Cisplatin-resistant versus cisplatin-sensitive human MDA-MB-231 triple-negative breast cancer cells [1-153 of 307]

Cisplatin is a platinum drug that kills dividing cells by forming crosslinks in DNA, and triple-negative breast cancers often become resistant to it. This comparison sets the whole-cell proteome of a cisplatin-resistant derivative of the MDA-MB-231 line against that of the cisplatin-sensitive line. Proteins were measured by label-free data-independent acquisition mass spectrometry.

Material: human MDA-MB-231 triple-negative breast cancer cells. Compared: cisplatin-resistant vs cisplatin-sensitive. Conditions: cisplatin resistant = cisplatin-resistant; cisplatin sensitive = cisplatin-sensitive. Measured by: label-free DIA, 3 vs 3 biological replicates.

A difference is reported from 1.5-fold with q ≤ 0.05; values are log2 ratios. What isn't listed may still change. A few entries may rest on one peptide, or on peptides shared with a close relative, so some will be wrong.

Of 4088 proteins tested, 209 were higher and 98 lower in “cisplatin resistant” than in “cisplatin sensitive”.

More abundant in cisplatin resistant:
* COL6A2 (Collagen alpha-2(VI) chain); +2.8, 3/3 agree
* GDA (Guanine deaminase); +2.8, 3/3 agree
* COL6A1 (Collagen alpha-1(VI) chain); +2.8, 3/3 agree
* STON2 (Stonin-2); +2.6, 3/3 agree
* PMP2/FABP3 (Myelin P2 protein); +2.3, 3/3 agree
* FABP4 (Fatty acid-binding protein, adipocyte); +2.1, 3/3 agree
* MAIP1 (m-AAA protease-interacting protein 1, mitochondrial); +1.8, 2/2 agree
* TMEM165 (Putative divalent cation/proton antiporter TMEM165); +1.8, 2/2 agree
* CA13 (Carbonic anhydrase 13); +1.7, 3/3 agree
* GLG1 (Golgi apparatus protein 1); +1.6, 3/3 agree
* CNNM3 (Metal transporter CNNM3); +1.5, 3/3 agree
* WDR54 (WD repeat-containing protein 54); +1.5, 2/2 agree
* COL6A3 (Collagen alpha-3(VI) chain); +1.5, 3/3 agree
* TAP1 (Antigen peptide transporter 1); +1.4, 3/3 agree
* SPARC (SPARC); +1.4, 3/3 agree
* NOL3 (Nucleolar protein 3); +1.4, 3/3 agree
* ACBD5/ACBD4 (Acyl-CoA-binding domain-containing protein 5); +1.3, 3/3 agree
* COL4A2 (Collagen alpha-2(IV) chain); +1.3, 3/3 agree
* TM9SF1 (Transmembrane 9 superfamily member 1); +1.3, 3/3 agree
* PLPP3 (Phospholipid phosphatase 3); +1.3, 3/3 agree
* IL6ST (Interleukin-6 receptor subunit beta); +1.3, 3/3 agree
* LPL (Lipoprotein lipase); +1.3, 3/3 agree
* CDCA3 (Cell division cycle-associated protein 3); +1.2, 3/3 agree
* ACSS2 (Acetyl-coenzyme A synthetase, cytoplasmic); +1.2, 3/3 agree
* NDEL1 (Nuclear distribution protein nudE-like 1); +1.2, 2/2 agree
* COLEC12 (Collectin-12); +1.2, 3/3 agree
* TIMP2 (Metalloproteinase inhibitor 2); +1.2, 3/3 agree
* PCDHGC3 (Protocadherin gamma-C3); +1.2, 3/3 agree
* PSMG1 (Proteasome assembly chaperone 1); +1.2, 3/3 agree
* APLP2 (Amyloid beta precursor like protein 2); +1.1, 3/3 agree
* KIF22 (Kinesin-like protein KIF22); +1.1, 3/3 agree
* APP (Amyloid-beta precursor protein); +1.1, 3/3 agree
* L1CAM (Neural cell adhesion molecule L1); +1.1, 3/3 agree
* NFATC4 (Nuclear factor of activated T-cells, cytoplasmic 4); +1.1, 3/3 agree
* CYB5A (Cytochrome b5); +1.1, 3/3 agree
* CYGB (Cytoglobin); +1.1, 3/3 agree
* DDR2 (Discoidin domain-containing receptor 2); +1.1, 3/3 agree
* CALCOCO1 (Calcium-binding and coiled-coil domain-containing protein 1); +1.1, 3/3 agree
* TMEM59 (Transmembrane protein 59); +1.1, 3/3 agree
* TACC1 (Transforming acidic coiled-coil-containing protein 1); +1.1, 3/3 agree
* MCUB (Calcium uniporter regulatory subunit MCUb, mitochondrial); +1.1, 3/3 agree
* EIF4A2 (Eukaryotic initiation factor 4A-II); +1.1, 3/3 agree
* COMT (Catechol O-methyltransferase); +1.1, 3/3 agree
* PDGFRB (Platelet-derived growth factor receptor beta); +1.1, 3/3 agree
* THEM6 (Protein THEM6); +1.0, 3/3 agree
* GSTA5 (Glutathione S-transferase A5); +1.0, 3/3 agree
* C4A (Complement C4-A); +1.0, 3/3 agree
* PDPR (Pyruvate dehydrogenase phosphatase regulatory subunit, mitochondrial); +1.0, 3/3 agree
* EFNB1 (Ephrin-B1); +1.0, 3/3 agree
* SMTN (Smoothelin); +1.0, 3/3 agree
* CCS (Copper chaperone for superoxide dismutase); +1.0, 3/3 agree
* HS2ST1 (Heparan sulfate 2-O-sulfotransferase 1); +1.0, 3/3 agree
* HGSNAT (Heparan-alpha-glucosaminide N-acetyltransferase); +1.0, 3/3 agree
* NRP2 (Neuropilin-2); +1.0, 3/3 agree
* TIA1 (Cytotoxic granule associated RNA binding protein TIA1); +1.0, 2/2 agree
* GALNT2 (Polypeptide N-acetylgalactosaminyltransferase 2); +1.0, 3/3 agree
* CPD (Carboxypeptidase D); +1.0, 3/3 agree
* ZC2HC1A (Zinc finger C2HC domain-containing protein 1A); +1.0, 3/3 agree
* FAM120C (Constitutive coactivator of PPAR-gamma-like protein 2); +1.0, 3/3 agree
* PC (Pyruvate carboxylase, mitochondrial); +1.0, 3/3 agree
* SERINC1 (Serine incorporator 1); +1.0, 3/3 agree
* NFIX (Nuclear factor 1 X-type); +1.0, 3/3 agree
* ADAM9 (Disintegrin and metalloproteinase domain-containing protein 9); +0.9, 3/3 agree
* GOLIM4 (Golgi integral membrane protein 4); +0.9, 3/3 agree
* MMP14 (Matrix metalloproteinase-14); +0.9, 3/3 agree
* SLC30A1 (Proton-coupled zinc antiporter SLC30A1); +0.9, 2/2 agree
* NBR1 (Next to BRCA1 gene 1 protein); +0.9, 3/3 agree
* VWA5A (von Willebrand factor A domain-containing protein 5A); +0.9, 3/3 agree
* FBLIM1 (Filamin-binding LIM protein 1); +0.9, 3/3 agree
* PHLDA3 (Pleckstrin homology-like domain family A member 3); +0.9, 3/3 agree
* TRABD (TraB domain-containing protein); +0.9, 3/3 agree
* HMMR (Hyaluronan mediated motility receptor); +0.9, 3/3 agree
* COL4A1 (Collagen alpha-1(IV) chain); +0.9, 3/3 agree
* STX16 (Syntaxin-16); +0.9, 3/3 agree
* TMX3 (Protein disulfide-isomerase TMX3); +0.9, 3/3 agree
* STAU1 (Double-stranded RNA-binding protein Staufen homolog 1); +0.9, 3/3 agree
* FAM120A (Constitutive coactivator of PPAR-gamma-like protein 1); +0.9, 3/3 agree

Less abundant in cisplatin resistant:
* ITPR3 (Inositol 1,4,5-trisphosphate-gated calcium channel ITPR3); -1.5, 3/3 agree
* IGF2BP1 (Insulin-like growth factor 2 mRNA-binding protein 1); -1.5, 3/3 agree
* AFDN (Afadin); -1.5, 3/3 agree
* PLA2G4A (Cytosolic phospholipase A2); -1.5, 3/3 agree
* POMP (Proteasome maturation protein); -1.4, 3/3 agree
* ANKRD52 (Serine/threonine-protein phosphatase 6 regulatory ankyrin repeat subunit C); -1.3, 2/2 agree
* SLC16A1 (Monocarboxylate transporter 1); -1.2, 3/3 agree
* TMED3 (Transmembrane emp24 domain-containing protein 3); -1.2, 3/3 agree
* SIPA1L3 (Signal-induced proliferation-associated 1-like protein 3); -1.2, 2/2 agree
* DRAP1 (Dr1-associated corepressor); -1.2, 3/3 agree
* UTP20 (Small subunit processome component 20 homolog); -1.1, 3/3 agree
* FBLN2 (Fibulin-2); -1.1, 3/3 agree
* UPP1 (Uridine phosphorylase 1); -1.1, 2/2 agree
* PXN (Paxillin); -1.1, 2/2 agree
* GAK (Cyclin-G-associated kinase); -1.0, 3/3 agree
* NABP1/NABP2 (SOSS complex subunit B2); -1.0, 2/2 agree
* EIF5 (Eukaryotic translation initiation factor 5); -1.0, 3/3 agree
* DR1 (Protein Dr1); -1.0, 3/3 agree
* GNL3 (Guanine nucleotide-binding protein-like 3); -1.0, 3/3 agree
* CHRAC1 (Chromatin accessibility complex protein 1); -1.0, 3/3 agree
* AVIL (Advillin); -0.9, 3/3 agree
* RCHY1 (RING finger and CHY zinc finger domain-containing protein 1); -0.9, 3/3 agree
* FN1 (Fibronectin); -0.9, 3/3 agree
* ZNF598 (E3 ubiquitin-protein ligase ZNF598); -0.9, 3/3 agree
* PTPN21 (Tyrosine-protein phosphatase non-receptor type 21); -0.9, 3/3 agree
* RHEB (GTP-binding protein Rheb); -0.9, 3/3 agree
* TNS2 (Tensin-2); -0.9, 3/3 agree
* SLC38A2 (Sodium-coupled neutral amino acid symporter 2); -0.9, 3/3 agree
* EFEMP1 (EGF-containing fibulin-like extracellular matrix protein 1); -0.9, 3/3 agree
* RASAL2 (Ras GTPase-activating protein nGAP); -0.8, 2/2 agree
* ANKLE2 (Ankyrin repeat and LEM domain-containing protein 2); -0.8, 3/3 agree
* ACOT2/ACOT6/ACOT1 (Acyl-coenzyme A thioesterase 2, mitochondrial); -0.8, 3/3 agree
* PCOLCE (Procollagen C-endopeptidase enhancer 1); -0.8, 3/3 agree
* GRN (Progranulin); -0.8, 3/3 agree
* PIN1 (Peptidyl-prolyl cis-trans isomerase NIMA-interacting 1); -0.8, 3/3 agree
* GPAT3 (Glycerol-3-phosphate acyltransferase 3); -0.8, 3/3 agree
* ACSL5 (Long-chain-fatty-acid--CoA ligase 5); -0.8, 3/3 agree
* RBPJ (Recombining binding protein suppressor of hairless); -0.8, 3/3 agree
* POLE (DNA polymerase epsilon catalytic subunit A); -0.8, 3/3 agree
* LTV1 (Protein LTV1 homolog); -0.8, 3/3 agree
* PNO1 (RNA-binding protein PNO1); -0.8, 3/3 agree
* GCN1 (Stalled ribosome sensor GCN1); -0.8, 3/3 agree
* NEMP1 (Nuclear envelope integral membrane protein 1); -0.8, 3/3 agree
* APAF1 (Apoptotic protease-activating factor 1); -0.8, 3/3 agree
* SCAMP2 (Secretory carrier-associated membrane protein 2); -0.8, 3/3 agree
* NUP37 (Nucleoporin Nup37); -0.8, 3/3 agree
* PDAP1 (28 kDa heat- and acid-stable phosphoprotein); -0.8, 3/3 agree
* CTH (Cystathionine gamma-lyase); -0.8, 3/3 agree
* GLTP (Glycolipid transfer protein); -0.8, 3/3 agree
* PUS1 (Pseudouridylate synthase 1 homolog); -0.7, 3/3 agree
* SUB1 (Activated RNA polymerase II transcriptional coactivator p15); -0.7, 3/3 agree
* TES (Testin); -0.7, 3/3 agree
* AUP1 (Lipid droplet-regulating VLDL assembly factor AUP1); -0.7, 2/2 agree
* GLB1/GLB1L (Beta-galactosidase); -0.7, 3/3 agree
* SUOX (Sulfite oxidase, mitochondrial); -0.7, 3/3 agree
* NOP14 (Nucleolar protein 14); -0.7, 3/3 agree
* TBC1D5 (TBC1 domain family member 5); -0.7, 3/3 agree
* ISCU (Iron-sulfur cluster assembly enzyme ISCU); -0.7, 3/3 agree
* AHNAK (Neuroblast differentiation-associated protein AHNAK); -0.7, 3/3 agree
* CNN2 (Calponin-2); -0.7, 3/3 agree
* PACS2 (Phosphofurin acidic cluster sorting protein 2); -0.7, 3/3 agree
* CORO1C (Coronin-1C); -0.7, 3/3 agree
* PTPN12 (Tyrosine-protein phosphatase non-receptor type 12); -0.7, 3/3 agree
* SCRN1 (Secernin-1); -0.7, 3/3 agree
* GFER (FAD-linked sulfhydryl oxidase ALR); -0.7, 3/3 agree
* GLRX5 (Glutaredoxin-related protein 5, mitochondrial); -0.7, 3/3 agree
* FLNC (Filamin-C); -0.7, 3/3 agree
* HNRNPD (Heterogeneous nuclear ribonucleoprotein D0); -0.7, 3/3 agree
* SRSF9 (Serine/arginine-rich splicing factor 9); -0.7, 3/3 agree
* FUBP1 (Far upstream element-binding protein 1); -0.7, 3/3 agree
* KIF15 (Kinesin-like protein KIF15); -0.7, 3/3 agree
* NSA2 (Ribosome biogenesis protein NSA2 homolog); -0.6, 3/3 agree
* PCF11 (Pre-mRNA cleavage complex 2 protein Pcf11); -0.6, 3/3 agree
* BUD31 (Protein BUD31 homolog); -0.6, 3/3 agree
* TBPL1 (TATA box-binding protein-like 1); -0.6, 3/3 agree
* BAG5 (BAG family molecular chaperone regulator 5); -0.6, 3/3 agree

All three collagen VI chains rise in the resistant cells, together with collagen IV alpha-2, SPARC and TIMP2, which points to extracellular matrix remodelling. Lipid-handling proteins such as FABP4, lipoprotein lipase and ACSS2 also go up, while the focal adhesion proteins paxillin and tensin-2 and fibronectin go down. A resistant line is built by long selection, so some of these differences may have arisen during derivation and have no direct role in drug resistance.